Title: GLYMA_20G017200 – 10 kDa chaperonin, Glycine max

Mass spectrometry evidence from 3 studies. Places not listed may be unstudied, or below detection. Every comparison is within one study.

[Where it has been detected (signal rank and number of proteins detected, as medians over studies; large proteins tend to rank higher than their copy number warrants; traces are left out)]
radicle	no. 600 of 3100 (1 study)
alternative protein food	no. 820 of 4300 (1 study)
leaf	no. 1800 of 7200 (1 study)